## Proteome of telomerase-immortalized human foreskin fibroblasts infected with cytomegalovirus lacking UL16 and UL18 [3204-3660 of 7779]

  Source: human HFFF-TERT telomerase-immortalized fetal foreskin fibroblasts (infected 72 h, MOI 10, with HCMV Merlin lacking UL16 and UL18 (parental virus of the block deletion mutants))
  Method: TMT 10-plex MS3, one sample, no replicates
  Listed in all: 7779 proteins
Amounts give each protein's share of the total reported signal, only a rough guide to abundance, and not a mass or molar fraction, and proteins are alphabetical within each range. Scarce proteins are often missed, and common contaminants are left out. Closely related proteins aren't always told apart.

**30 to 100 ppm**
Symbol	Protein	Matched species
AAMP	Angio-associated migratory cell protein	Homo sapiens
AASDHPPT	L-aminoadipate-semialdehyde dehydrogenase-phosphopantetheinyl transferase	Homo sapiens
ABCC5	ATP-binding cassette sub-family C member 5	Homo sapiens
ABLIM1	Actin-binding LIM protein 1	Homo sapiens
ACADSB	Short/branched chain specific acyl-CoA dehydrogenase, mitochondrial	Homo sapiens
ACBD6	Acyl-CoA-binding domain-containing protein 6	Homo sapiens
ACOT13	Acyl-coenzyme A thioesterase 13	Homo sapiens
ACSS2	Acetyl-coenzyme A synthetase, cytoplasmic	Homo sapiens
ACYP2	Acylphosphatase-2	Homo sapiens
ADGRE5	Adhesion G protein-coupled receptor E5	Homo sapiens
ADIRF	Adipogenesis regulatory factor	Homo sapiens
ADO	2-aminoethanethiol dioxygenase	Homo sapiens
AFTPH	Aftiphilin	Homo sapiens
AKR1B10	Aldo-keto reductase family 1 member B10	Homo sapiens
ALDH5A1	Succinate-semialdehyde dehydrogenase, mitochondrial	Homo sapiens
ALDOC	Fructose-bisphosphate aldolase C	Homo sapiens
ALG1	Chitobiosyldiphosphodolichol beta-mannosyltransferase	Homo sapiens
ALG2	Alpha-1,3/1,6-mannosyltransferase ALG2	Homo sapiens
ALPL	Alkaline phosphatase, tissue-nonspecific isozyme	Homo sapiens
AMPD3	AMP deaminase 3	Homo sapiens
ANKRD28	Serine/threonine-protein phosphatase 6 regulatory ankyrin repeat subunit A	Homo sapiens
ANKRD50	Ankyrin repeat domain-containing protein 50	Homo sapiens
AP3S1	AP-3 complex subunit sigma-1	Homo sapiens
ARF5	ADP-ribosylation factor 5	Homo sapiens
ARHGEF40	Rho guanine nucleotide exchange factor 40	Homo sapiens
ARID4A	AT-rich interactive domain-containing protein 4A	Homo sapiens
ARL6IP5	PRA1 family protein 3	Homo sapiens
ARPP19	cAMP-regulated phosphoprotein 19	Homo sapiens
ARRB2	Beta-arrestin-2	Homo sapiens
ASMTL	Probable bifunctional dTTP/UTP pyrophosphatase/methyltransferase protein	Homo sapiens
ATAD1	Outer mitochondrial transmembrane helix translocase	Homo sapiens
ATF2	Cyclic AMP-dependent transcription factor ATF-2	Homo sapiens
ATF7IP	Activating transcription factor 7-interacting protein 1	Homo sapiens
ATP5MG	ATP synthase F(0) complex subunit g, mitochondrial	Homo sapiens
ATP6AP1	V-type proton ATPase subunit S1	Homo sapiens
ATP6V0A2	V-type proton ATPase 116 kDa subunit a 2	Homo sapiens
ATXN1	Ataxin-1	Homo sapiens
ATXN10	Ataxin-10	Homo sapiens
B2M	Beta-2-microglobulin	Homo sapiens
BAG4	BAG family molecular chaperone regulator 4	Homo sapiens
BCKDHA	2-oxoisovalerate dehydrogenase subunit alpha, mitochondrial	Homo sapiens
BCL6	B-cell lymphoma 6 protein	Homo sapiens
BCOR	BCL-6 corepressor	Homo sapiens
BID	BH3-interacting domain death agonist	Homo sapiens
BNIP1	Vesicle transport protein SEC20	Homo sapiens
BPGM	Bisphosphoglycerate mutase	Homo sapiens
BPHL	Serine hydrolase BPHL	Homo sapiens
BRAP	BRCA1-associated protein	Homo sapiens
BRAT1	Integrator complex assembly factor BRAT1	Homo sapiens
BRCC3	Lys-63-specific deubiquitinase BRCC36	Homo sapiens
BRD2	Bromodomain-containing protein 2	Homo sapiens
BSG	Basigin	Homo sapiens
C1orf198	Uncharacterized protein C1orf198	Homo sapiens
C7orf25	UPF0415 protein C7orf25	Homo sapiens
CASC3	Protein CASC3	Homo sapiens
CCDC12	Coiled-coil domain-containing protein 12	Homo sapiens
CCDC134	Coiled-coil domain-containing protein 134	Homo sapiens
CCDC137	Coiled-coil domain-containing protein 137	Homo sapiens
CCDC88A	Girdin	Homo sapiens
CD59	CD59 glycoprotein	Homo sapiens
CDC16	Cell division cycle protein 16 homolog	Homo sapiens
CDC40	Pre-mRNA-processing factor 17	Homo sapiens
CDCP1	CUB domain-containing protein 1	Homo sapiens
CDK2AP2	Cyclin-dependent kinase 2-associated protein 2	Homo sapiens
CELF2	CUGBP Elav-like family member 2	Homo sapiens
CEP131	Centrosomal protein of 131 kDa	Homo sapiens
CFDP1	Craniofacial development protein 1	Homo sapiens
CHLSN	Protein cholesin	Homo sapiens
CHMP7	Charged multivesicular body protein 7	Homo sapiens
CHUK	Inhibitor of nuclear factor kappa-B kinase subunit alpha	Homo sapiens
CIAO1	Probable cytosolic iron-sulfur protein assembly protein CIAO1	Homo sapiens
CISD1	CDGSH iron-sulfur domain-containing protein 1	Homo sapiens
CLPTM1	Putative lipid scramblase CLPTM1	Homo sapiens
CLTCL1	Clathrin heavy chain 2	Homo sapiens
CMBL	Carboxymethylenebutenolidase homolog	Homo sapiens
CNNM4	Metal transporter CNNM4	Homo sapiens
CNOT2	CCR4-NOT transcription complex subunit 2	Homo sapiens
COASY	Bifunctional coenzyme A synthase	Homo sapiens
COMMD4	COMM domain-containing protein 4	Homo sapiens
COPS6	COP9 signalosome complex subunit 6	Homo sapiens
COPZ2	Coatomer subunit zeta-2	Homo sapiens
CORO1A	Coronin-1A	Homo sapiens
COX6C	Cytochrome c oxidase subunit 6C	Homo sapiens
CPSF3	Cleavage and polyadenylation specificity factor subunit 3	Homo sapiens
CRIP2	Cysteine-rich protein 2	Homo sapiens
CSNK1E	Casein kinase I isoform epsilon	Homo sapiens
CSNK2A2	Casein kinase II subunit alpha'	Homo sapiens
CTSK	Cathepsin K	Homo sapiens
CTU2	Cytoplasmic tRNA 2-thiolation protein 2	Homo sapiens
CYP20A1	Cytochrome P450 20A1	Homo sapiens
CYP51A1	Lanosterol 14-alpha demethylase	Homo sapiens
DCAF7	DDB1- and CUL4-associated factor 7	Homo sapiens
DCAF8	DDB1- and CUL4-associated factor 8	Homo sapiens
DCP1A	mRNA-decapping enzyme 1A	Homo sapiens
DCTN5	Dynactin subunit 5	Homo sapiens
DCXR	L-xylulose reductase	Homo sapiens
DDX52	Probable ATP-dependent RNA helicase DDX52	Homo sapiens
DDX59	Probable ATP-dependent RNA helicase DDX59	Homo sapiens
DFFA	DNA fragmentation factor subunit alpha	Homo sapiens
DHRS4	Dehydrogenase/reductase SDR family member 4	Homo sapiens
DHTKD1	2-oxoadipate dehydrogenase complex component E1	Homo sapiens
DLG1	Disks large homolog 1	Homo sapiens
DMAP1	DNA methyltransferase 1-associated protein 1	Homo sapiens
DNAAF10	Dynein axonemal assembly factor 10	Homo sapiens
DNAJB6	DnaJ homolog subfamily B member 6	Homo sapiens
DNAJC16	DnaJ homolog subfamily C member 16	Homo sapiens
DNAJC21	DnaJ homolog subfamily C member 21	Homo sapiens
DOCK10	Dedicator of cytokinesis protein 10	Homo sapiens
DOP1B	Protein DOP1B	Homo sapiens
DPM1	Dolichol-phosphate mannosyltransferase subunit 1	Homo sapiens
DPYD	Dihydropyrimidine dehydrogenase [NADP(+)]	Homo sapiens
DUSP12	Dual specificity protein phosphatase 12	Homo sapiens
DUSP3	Dual specificity protein phosphatase 3	Homo sapiens
DUT	Deoxyuridine 5'-triphosphate nucleotidohydrolase, mitochondrial	Homo sapiens
ECSIT	Evolutionarily conserved signaling intermediate in Toll pathway, mitochondrial	Homo sapiens
EFR3A	Protein EFR3 homolog A	Homo sapiens
EMG1	Ribosomal RNA small subunit methyltransferase NEP1	Homo sapiens
ENPP1	Ectonucleotide pyrophosphatase/phosphodiesterase family member 1	Homo sapiens
EPHA2	Ephrin type-A receptor 2	Homo sapiens
EPS8	Epidermal growth factor receptor kinase substrate 8	Homo sapiens
ERAL1	GTPase Era, mitochondrial	Homo sapiens
ERCC2	General transcription and DNA repair factor IIH helicase subunit XPD	Homo sapiens
ERCC3	General transcription and DNA repair factor IIH helicase/translocase subunit XPB	Homo sapiens
ERGIC1	Endoplasmic reticulum-Golgi intermediate compartment protein 1	Homo sapiens
ERO1B	ERO1-like protein beta	Homo sapiens
ESS2	Splicing factor ESS-2 homolog	Homo sapiens
ETHE1	Persulfide dioxygenase ETHE1, mitochondrial	Homo sapiens
EXOC6	Exocyst complex component 6	Homo sapiens
EXOSC7	Exosome complex component RRP42	Homo sapiens
FABP4	Fatty acid-binding protein, adipocyte	Homo sapiens
FAM118B	Protein FAM118B	Homo sapiens
FAM120B	Constitutive coactivator of peroxisome proliferator-activated receptor gamma	Homo sapiens
FAM83H	Protein FAM83H	Homo sapiens
FASTKD5	FAST kinase domain-containing protein 5, mitochondrial	Homo sapiens
FBXO30	F-box only protein 30	Homo sapiens
FGD4	FYVE, RhoGEF and PH domain-containing protein 4	Homo sapiens
FHIP2A	FHF complex subunit HOOK interacting protein 2A	Homo sapiens
FN3K	Fructosamine-3-kinase	Homo sapiens
FNBP1L	Formin-binding protein 1-like	Homo sapiens
FOXK1	Forkhead box protein K1	Homo sapiens
FRY	Protein furry homolog	Homo sapiens
FSD1	Fibronectin type III and SPRY domain-containing protein 1	Homo sapiens
FTH1	Ferritin heavy chain	Homo sapiens
FUCA2	Plasma alpha-L-fucosidase	Homo sapiens
GABARAPL1	Gamma-aminobutyric acid receptor-associated protein-like 1	Homo sapiens
GALNS	N-acetylgalactosamine-6-sulfatase	Homo sapiens
GAN	Gigaxonin	Homo sapiens
GBP1	Guanylate-binding protein 1	Homo sapiens
GEMIN4	Gem-associated protein 4	Homo sapiens
GGA1	ADP-ribosylation factor-binding protein GGA1	Homo sapiens
GGA2	ADP-ribosylation factor-binding protein GGA2	Homo sapiens
GGA3	ADP-ribosylation factor-binding protein GGA3	Homo sapiens
GLE1	mRNA export factor GLE1	Homo sapiens
GLMN	Glomulin	Homo sapiens
GLRX	Glutaredoxin-1	Homo sapiens
GLTP	Glycolipid transfer protein	Homo sapiens
GMEB1	Glucocorticoid modulatory element-binding protein 1	Homo sapiens
GMFB	Glia maturation factor beta	Homo sapiens
GNAQ	Guanine nucleotide-binding protein G(q) subunit alpha	Homo sapiens
GNE	Bifunctional UDP-N-acetylglucosamine 2-epimerase/N-acetylmannosamine kinase	Homo sapiens
GPATCH11	G patch domain-containing protein 11	Homo sapiens
GPT2	Alanine aminotransferase 2	Homo sapiens
GSDME	Gasdermin-E	Homo sapiens
GTF2E2	Transcription initiation factor IIE subunit beta	Homo sapiens
GTF2H1	General transcription factor IIH subunit 1	Homo sapiens
GTF3C3	General transcription factor 3C polypeptide 3	Homo sapiens
GTPBP10	GTP-binding protein 10	Homo sapiens
GTPBP6	Putative GTP-binding protein 6	Homo sapiens
H2BC20P	Putative histone H2B type 2-C	Homo sapiens
HAUS6	HAUS augmin-like complex subunit 6	Homo sapiens
HEATR3	HEAT repeat-containing protein 3	Homo sapiens
HEBP2	Heme-binding protein 2	Homo sapiens
HECTD4	Probable E3 ubiquitin-protein ligase HECTD4	Homo sapiens
HERC4	Probable E3 ubiquitin-protein ligase HERC4	Homo sapiens
HEXIM1	Protein HEXIM1	Homo sapiens
HLA-B	HLA class I histocompatibility antigen, B alpha chain	Homo sapiens
HLA-C	HLA class I histocompatibility antigen, C alpha chain	Homo sapiens
HMMR	Hyaluronan mediated motility receptor	Homo sapiens
HSPA12A	Heat shock 70 kDa protein 12A	Homo sapiens
HSPA1L	Heat shock 70 kDa protein 1-like	Homo sapiens
IAH1	Isoamyl acetate-hydrolyzing esterase 1 homolog	Homo sapiens
INPP5F	Phosphatidylinositide phosphatase SAC2	Homo sapiens
INTS4	Integrator complex subunit 4	Homo sapiens
INTS7	Integrator complex subunit 7	Homo sapiens
IPO11	Importin-11	Homo sapiens
ISCU	Iron-sulfur cluster assembly enzyme ISCU	Homo sapiens
ISG15	Ubiquitin-like protein ISG15	Homo sapiens
ISOC1	Isochorismatase domain-containing protein 1	Homo sapiens
ITPRID2	Protein ITPRID2	Homo sapiens
JMJD6	Bifunctional arginine demethylase and lysyl-hydroxylase JMJD6	Homo sapiens
JMY	Junction-mediating and -regulatory protein	Homo sapiens
KANK2	KN motif and ankyrin repeat domain-containing protein 2	Homo sapiens
KDELR3	ER lumen protein-retaining receptor 3	Homo sapiens
KDM3A	Lysine-specific demethylase 3A	Homo sapiens
KDM5A	Lysine-specific demethylase 5A	Homo sapiens
KLHL24	Kelch-like protein 24	Homo sapiens
KMT2C	Histone-lysine N-methyltransferase 2C	Homo sapiens
L1CAM	Neural cell adhesion molecule L1	Homo sapiens
L3MBTL3	Lethal(3)malignant brain tumor-like protein 3	Homo sapiens
LAMTOR1	Ragulator complex protein LAMTOR1	Homo sapiens
LCMT1	Leucine carboxyl methyltransferase 1	Homo sapiens
LGALS3BP	Galectin-3-binding protein	Homo sapiens
LRCH3	DISP complex protein LRCH3	Homo sapiens
LSM6	U6 snRNA-associated Sm-like protein LSm6	Homo sapiens
MAK16	Protein MAK16 homolog	Homo sapiens
MAP1LC3B	Microtubule-associated protein 1 light chain 3 beta	Homo sapiens
MAP4K4	Mitogen-activated protein kinase kinase kinase kinase 4	Homo sapiens
MBOAT7	Membrane-bound acylglycerophosphatidylinositol O-acyltransferase MBOAT7	Homo sapiens
MCEE	Methylmalonyl-CoA epimerase, mitochondrial	Homo sapiens
MDK	Midkine	Homo sapiens
MED13	Mediator of RNA polymerase II transcription subunit 13	Homo sapiens
MED16	Mediator of RNA polymerase II transcription subunit 16	Homo sapiens
MED23	Mediator of RNA polymerase II transcription subunit 23	Homo sapiens
METTL1	tRNA (guanine-N(7)-)-methyltransferase	Homo sapiens
METTL13	eEF1A lysine and N-terminal methyltransferase	Homo sapiens
MGA	MAX gene-associated protein	Homo sapiens
MGARP	Protein MGARP	Homo sapiens
MIER1	Mesoderm induction early response protein 1	Homo sapiens
MIF	Macrophage migration inhibitory factor	Homo sapiens
MINPP1	Multiple inositol polyphosphate phosphatase 1	Homo sapiens
MIX23	Protein MIX23	Homo sapiens
MLH1	DNA mismatch repair protein Mlh1	Homo sapiens
MMAA	Methylmalonic aciduria type A protein, mitochondrial	Homo sapiens
MOB1B	MOB kinase activator 1B	Homo sapiens
MOCS3	Adenylyltransferase and sulfurtransferase MOCS3	Homo sapiens
MPP1	55 kDa erythrocyte membrane protein	Homo sapiens
MRC2	C-type mannose receptor 2	Homo sapiens
MRPL13	Large ribosomal subunit protein uL13m	Homo sapiens
MRPL19	Large ribosomal subunit protein bL19m	Homo sapiens
MRPL24	Large ribosomal subunit protein uL24m	Homo sapiens
MRPL28	Large ribosomal subunit protein bL28m	Homo sapiens
MRPL4	Large ribosomal subunit protein uL4m	Homo sapiens
MRPL43	Large ribosomal subunit protein mL43	Homo sapiens
MRPL50	Large ribosomal subunit protein mL50	Homo sapiens
MRPL58	Large ribosomal subunit protein mL62	Homo sapiens
MRPL9	Large ribosomal subunit protein bL9m	Homo sapiens
MRPS10	Small ribosomal subunit protein uS10m	Homo sapiens
MRPS18B	Small ribosomal subunit protein mS40	Homo sapiens
MRPS25	Small ribosomal subunit protein mS25	Homo sapiens
MRPS28	Small ribosomal subunit protein bS1m	Homo sapiens
MRTFB	Myocardin-related transcription factor B	Homo sapiens
MSI2	RNA-binding protein Musashi homolog 2	Homo sapiens
MT2A	Metallothionein-2	Homo sapiens
MTCH1	Mitochondrial carrier homolog 1	Homo sapiens
MTMR6	Phosphatidylinositol-3,5-bisphosphate 3-phosphatase MTMR6	Homo sapiens
MTX1	Metaxin-1	Homo sapiens
MYG1	MYG1 exonuclease	Homo sapiens
NAGA	Alpha-N-acetylgalactosaminidase	Homo sapiens
NCDN	Neurochondrin	Homo sapiens
NCEH1	Neutral cholesterol ester hydrolase 1	Homo sapiens
NDC1	Nucleoporin NDC1	Homo sapiens
NDUFA2	NADH dehydrogenase [ubiquinone] 1 alpha subcomplex subunit 2	Homo sapiens
NDUFA8	NADH dehydrogenase [ubiquinone] 1 alpha subcomplex subunit 8	Homo sapiens
NDUFB7	NADH dehydrogenase [ubiquinone] 1 beta subcomplex subunit 7	Homo sapiens
NDUFC2	NADH dehydrogenase [ubiquinone] 1 subunit C2	Homo sapiens
NDUFS5	NADH dehydrogenase [ubiquinone] iron-sulfur protein 5	Homo sapiens
NECAP1	Adaptin ear-binding coat-associated protein 1	Homo sapiens
NEU1	Sialidase-1	Homo sapiens
NEURL4	Neuralized-like protein 4	Homo sapiens
NFAT5	Nuclear factor of activated T-cells 5	Homo sapiens
NFATC2IP	NFATC2-interacting protein	Homo sapiens
NFKBIB	NF-kappa-B inhibitor beta	Homo sapiens
NIT1	Deaminated glutathione amidase	Homo sapiens
NKIRAS2	NF-kappa-B inhibitor-interacting Ras-like protein 2	Homo sapiens
NMES1	Normal mucosa of esophagus-specific gene 1 protein	Homo sapiens
NT5DC3	5'-nucleotidase domain-containing protein 3	Homo sapiens
NUBP1	Cytosolic Fe-S cluster assembly factor NUBP1	Homo sapiens
NUP37	Nucleoporin Nup37	Homo sapiens
ODR4	Protein odr-4 homolog	Homo sapiens
OGFR	Opioid growth factor receptor	Homo sapiens
ORC5	Origin recognition complex subunit 5	Homo sapiens
OSBPL1A	Oxysterol-binding protein-related protein 1	Homo sapiens
OSBPL6	Oxysterol-binding protein-related protein 6	Homo sapiens
OSBPL9	Oxysterol-binding protein-related protein 9	Homo sapiens
P3H2	Prolyl 3-hydroxylase 2	Homo sapiens
P3H4	Endoplasmic reticulum protein SC65	Homo sapiens
PAWR	PRKC apoptosis WT1 regulator protein	Homo sapiens
PCID2	PCI domain-containing protein 2	Homo sapiens
PCOLCE	Procollagen C-endopeptidase enhancer 1	Homo sapiens
PDCD10	Programmed cell death protein 10	Homo sapiens
PDPK1	3-phosphoinositide-dependent protein kinase 1	Homo sapiens
PEX11B	Peroxisomal membrane protein 11B	Homo sapiens
PFKFB2	6-phosphofructo-2-kinase/fructose-2,6-bisphosphatase 2	Homo sapiens
PGAM5	Serine/threonine-protein phosphatase PGAM5, mitochondrial	Homo sapiens
PHF21A	PHD finger protein 21A	Homo sapiens
PIBF1	Progesterone-induced-blocking factor 1	Homo sapiens
PIH1D1	PIH1 domain-containing protein 1	Homo sapiens
PLCB1	1-phosphatidylinositol 4,5-bisphosphate phosphodiesterase beta-1	Homo sapiens
PLEKHF2	Pleckstrin homology domain-containing family F member 2	Homo sapiens
PLEKHO2	Pleckstrin homology domain-containing family O member 2	Homo sapiens
POLR1E	DNA-directed RNA polymerase I subunit RPA49	Homo sapiens
POLR2E	DNA-directed RNA polymerases I, II, and III subunit RPABC1	Homo sapiens
POLR3E	DNA-directed RNA polymerase III subunit RPC5	Homo sapiens
POLRMT	DNA-directed RNA polymerase, mitochondrial	Homo sapiens
PPFIA1	Liprin-alpha-1	Homo sapiens
PQBP1	Polyglutamine-binding protein 1	Homo sapiens
PRKAB1	5'-AMP-activated protein kinase subunit beta-1	Homo sapiens
PRORP	Mitochondrial ribonuclease P catalytic subunit	Homo sapiens
PSMB2	Proteasome subunit beta type-2	Homo sapiens
PSMG1	Proteasome assembly chaperone 1	Homo sapiens
PSMG2	Proteasome assembly chaperone 2	Homo sapiens
PSTPIP2	Proline-serine-threonine phosphatase-interacting protein 2	Homo sapiens
PTEN	Phosphatidylinositol 3,4,5-trisphosphate 3-phosphatase and dual-specificity protein phosphatase PTEN	Homo sapiens
PTK2B	Protein-tyrosine kinase 2-beta	Homo sapiens
PTRH2	Peptidyl-tRNA hydrolase 2, mitochondrial	Homo sapiens
PUDP	Pseudouridine-5'-phosphatase	Homo sapiens
QPRT	Nicotinate-nucleotide pyrophosphorylase [carboxylating]	Homo sapiens
RAB15	Ras-related protein Rab-15	Homo sapiens
RAB23	Ras-related protein Rab-23	Homo sapiens
RAB29	Ras-related protein Rab-7L1	Homo sapiens
RAB35	Ras-related protein Rab-35	Homo sapiens
RAB3B	Ras-related protein Rab-3B	Homo sapiens
RAB3IL1	Guanine nucleotide exchange factor for Rab-3A	Homo sapiens
RAB5A	Ras-related protein Rab-5A	Homo sapiens
RAD18	E3 ubiquitin-protein ligase RAD18	Homo sapiens
RALBP1	RalA-binding protein 1	Homo sapiens
RANBP9	Ran-binding protein 9	Homo sapiens
RASAL2	Ras GTPase-activating protein nGAP	Homo sapiens
RBBP4	Histone-binding protein RBBP4	Homo sapiens
RBMS3	RNA-binding motif, single-stranded-interacting protein 3	Homo sapiens
RDH11	Retinol dehydrogenase 11	Homo sapiens
REEP4	Receptor expression-enhancing protein 4	Homo sapiens
RELCH	RAB11-binding protein RELCH	Homo sapiens
RFC1	Replication factor C subunit 1	Homo sapiens
RFK	Riboflavin kinase	Homo sapiens
RFX5	DNA-binding protein RFX5	Homo sapiens
RILPL1	RILP-like protein 1	Homo sapiens
RIMOC1	RAB7A-interacting MON1-CCZ1 complex subunit 1	Homo sapiens
RIN1	Ras and Rab interactor 1	Homo sapiens
RIPK2	Receptor-interacting serine/threonine-protein kinase 2	Homo sapiens
RL10	Protein IRL10	Human cytomegalovirus
RMC1	Regulator of MON1-CCZ1 complex	Homo sapiens
RNF149	E3 ubiquitin-protein ligase RNF149	Homo sapiens
RNGTT	mRNA-capping enzyme	Homo sapiens
RPL7L1	Ribosomal protein uL30-like	Homo sapiens
RPP40	Ribonuclease P protein subunit p40	Homo sapiens
RPRD1A	Regulation of nuclear pre-mRNA domain-containing protein 1A	Homo sapiens
RPUSD2	Pseudouridylate synthase RPUSD2	Homo sapiens
RRAGD	Ras-related GTP-binding protein D	Homo sapiens
RRP7A	Ribosomal RNA-processing protein 7 homolog A	Homo sapiens
RTF2	Replication termination factor 2	Homo sapiens
SAP30BP	SAP30-binding protein	Homo sapiens
SASH1	SAM and SH3 domain-containing protein 1	Homo sapiens
SBNO1	Protein strawberry notch homolog 1	Homo sapiens
SCRN2	Secernin-2	Homo sapiens
SDF2	Stromal cell-derived factor 2	Homo sapiens
SDF2L1	Stromal cell-derived factor 2-like protein 1	Homo sapiens
SEMA7A	Semaphorin-7A	Homo sapiens
SERF2	Small EDRK-rich factor 2	Homo sapiens
SF3B4	Splicing factor 3B subunit 4	Homo sapiens
SF3B6	Splicing factor 3B subunit 6	Homo sapiens
SFRP1	Secreted frizzled-related protein 1	Homo sapiens
SH2D4A	SH2 domain-containing protein 4A	Homo sapiens
SHFL	Shiftless antiviral inhibitor of ribosomal frameshifting protein	Homo sapiens
SIL1	Nucleotide exchange factor SIL1	Homo sapiens
SIRPA	Tyrosine-protein phosphatase non-receptor type substrate 1	Homo sapiens
SIRT2	NAD-dependent protein deacetylase sirtuin-2	Homo sapiens
SIRT5	NAD-dependent protein deacylase sirtuin-5, mitochondrial	Homo sapiens
SKIC8	Superkiller complex protein 8	Homo sapiens
SLC12A4	Solute carrier family 12 member 4	Homo sapiens
SLC25A20	Mitochondrial carnitine/acylcarnitine carrier protein	Homo sapiens
SLC9A1	Sodium/hydrogen exchanger 1	Homo sapiens
SMAP2	Stromal membrane-associated protein 2	Homo sapiens
SMARCAD1	SWI/SNF-related matrix-associated actin-dependent regulator of chromatin subfamily A containing DEAD/H box 1	Homo sapiens
SMC5	Structural maintenance of chromosomes protein 5	Homo sapiens
SMG9	Nonsense-mediated mRNA decay factor SMG9	Homo sapiens
SMNDC1	Survival of motor neuron-related-splicing factor 30	Homo sapiens
SNCA	Alpha-synuclein	Homo sapiens
SNIP1	Smad nuclear-interacting protein 1	Homo sapiens
SNRPC	U1 small nuclear ribonucleoprotein C	Homo sapiens
SNRPG	Small nuclear ribonucleoprotein G	Homo sapiens
SNTB1	Beta-1-syntrophin	Homo sapiens
SNX27	Sorting nexin-27	Homo sapiens
SNX29	Sorting nexin-29	Homo sapiens
SNX30	Sorting nexin-30	Homo sapiens
SORBS3	Vinexin	Homo sapiens
SPAG1	Sperm-associated antigen 1	Homo sapiens
SPARC	SPARC	Homo sapiens
SPINT1	Kunitz-type protease inhibitor 1	Homo sapiens
SRA1	Steroid receptor RNA activator 1	Homo sapiens
SRGAP1	SLIT-ROBO Rho GTPase-activating protein 1	Homo sapiens
SSH3	Protein phosphatase Slingshot homolog 3	Homo sapiens
STAT5A	Signal transducer and activator of transcription 5A	Homo sapiens
STAT6	Signal transducer and activator of transcription 6	Homo sapiens
SUMO1	Small ubiquitin-related modifier 1	Homo sapiens
TACO1	Translational activator of cytochrome c oxidase 1	Homo sapiens
TBCC	Tubulin-specific chaperone C	Homo sapiens
TCIRG1	V-type proton ATPase 116 kDa subunit a 3	Homo sapiens
TEX264	Testis-expressed protein 264	Homo sapiens
TFPI2	Tissue factor pathway inhibitor 2	Homo sapiens
THSD4	Thrombospondin type-1 domain-containing protein 4	Homo sapiens
TIMM50	Mitochondrial import inner membrane translocase subunit TIM50	Homo sapiens
TIPRL	TIP41-like protein	Homo sapiens
TK1	Thymidine kinase, cytosolic	Homo sapiens
TMEM165	Putative divalent cation/proton antiporter TMEM165	Homo sapiens
TOM1	Target of Myb1 membrane trafficking protein	Homo sapiens
TOPBP1	DNA topoisomerase 2-binding protein 1	Homo sapiens
TPP1	Tripeptidyl-peptidase 1	Homo sapiens
TRAPPC12	Trafficking protein particle complex subunit 12	Homo sapiens
TRIM16	Tripartite motif-containing protein 16	Homo sapiens
TRIM24	Transcription intermediary factor 1-alpha	Homo sapiens
TRIM27	Zinc finger protein RFP	Homo sapiens
TRIM4	E3 ubiquitin-protein ligase TRIM4	Homo sapiens
TRIP13	Pachytene checkpoint protein 2 homolog	Homo sapiens
TRIR	Telomerase RNA component interacting RNase	Homo sapiens
TRMT1L	tRNA (guanine(27)-N(2))-dimethyltransferase	Homo sapiens
TRMT61A	tRNA (adenine(58)-N(1))-methyltransferase catalytic subunit TRMT61A	Homo sapiens
TRMU	Mitochondrial tRNA-specific 2-thiouridylase 1	Homo sapiens
TSC22D1	TSC22 domain family protein 1	Homo sapiens
TSC22D4	TSC22 domain family protein 4	Homo sapiens
TSPYL5	Testis-specific Y-encoded-like protein 5	Homo sapiens
TST	Thiosulfate sulfurtransferase	Homo sapiens
TTC27	Tetratricopeptide repeat protein 27	Homo sapiens
TXLNG	Gamma-taxilin	Homo sapiens
TXNDC17	Thioredoxin domain-containing protein 17	Homo sapiens
UBAP1	Ubiquitin-associated protein 1	Homo sapiens
UBE2G1	Ubiquitin-conjugating enzyme E2 G1	Homo sapiens
UBE2H	Ubiquitin-conjugating enzyme E2 H	Homo sapiens
UBE2I	SUMO-conjugating enzyme UBC9	Homo sapiens
UBE2V2	Ubiquitin-conjugating enzyme E2 variant 2	Homo sapiens
UBL5	Ubiquitin-like protein 5	Homo sapiens
UBL7	Ubiquitin-like protein 7	Homo sapiens
UBQLN1	Ubiquilin-1	Homo sapiens
UBR3	E3 ubiquitin-protein ligase UBR3	Homo sapiens
UBXN7	UBX domain-containing protein 7	Homo sapiens
UL114	Uracil-DNA glycosylase	Human cytomegalovirus
UL130	Envelope glycoprotein UL130	Human cytomegalovirus
UL31	Protein UL31	Human cytomegalovirus
UL87	Uncharacterized protein UL87	Human cytomegalovirus
UL96	Protein UL96	Human cytomegalovirus
UNK	RING finger protein unkempt homolog	Homo sapiens
UPF3A	Regulator of nonsense transcripts 3A	Homo sapiens
UPP1	Uridine phosphorylase 1	Homo sapiens
US26	Protein US26	Human cytomegalovirus
US27	Envelope glycoprotein US27	Human cytomegalovirus
USP16	Ubiquitin carboxyl-terminal hydrolase 16	Homo sapiens
VIPAS39	Spermatogenesis-defective protein 39 homolog	Homo sapiens
VLDLR	Very low-density lipoprotein receptor	Homo sapiens
VPS26B	Vacuolar protein sorting-associated protein 26B	Homo sapiens
VPS28	Vacuolar protein sorting-associated protein 28 homolog	Homo sapiens
VRK1	Serine/threonine-protein kinase VRK1	Homo sapiens
WDR18	WD repeat-containing protein 18	Homo sapiens
WDR26	WD repeat-containing protein 26	Homo sapiens
WDR46	WD repeat-containing protein 46	Homo sapiens
WDR47	WD repeat-containing protein 47	Homo sapiens
WDR5	WD repeat-containing protein 5	Homo sapiens
WDR75	WD repeat-containing protein 75	Homo sapiens
WIPF2	WAS/WASL-interacting protein family member 2	Homo sapiens
WRNIP1	ATPase WRNIP1	Homo sapiens
XRCC1	DNA repair protein XRCC1	Homo sapiens
YY1	Transcriptional repressor protein YY1	Homo sapiens
ZFC3H1	Zinc finger C3H1 domain-containing protein	Homo sapiens
ZFHX3	Zinc finger homeobox protein 3	Homo sapiens
ZHX2	Zinc fingers and homeoboxes protein 2	Homo sapiens
ZMAT2	Zinc finger matrin-type protein 2	Homo sapiens
ZNF185	Zinc finger protein 185	Homo sapiens
ZNF592	Zinc finger protein 592	Homo sapiens